== TBC1D24 TBC1 domain family member 24, Sus scrofa [A0A4X1VUP7] ==

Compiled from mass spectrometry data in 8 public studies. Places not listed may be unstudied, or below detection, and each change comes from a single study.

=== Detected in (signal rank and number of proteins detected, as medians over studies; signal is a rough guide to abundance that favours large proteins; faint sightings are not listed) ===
pituitary gland [no. 1600 of 6400 (1 study)]
pancreatic ductal organoids [no. 2200 of 8300 (1 study)]
caudate nucleus [no. 1700 of 5100 (1 study)]
lung [no. 2200 of 6100 (1 study)]
skeletal muscle [no. 1800 of 3000 (1 study)]
cerebral cortex [no. 2300 of 4600 (1 study)]
pancreas [no. 2800 of 6500 (2 studies, 2700 to 2800)]
longissimus dorsi muscle [no. 3200 of 5100 (1 study)]

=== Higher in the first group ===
6 months vs 0 months old, small-body Lijiang pigs — longissimus dorsi muscle of small-body Lijiang pigs — 1.8× (n=3)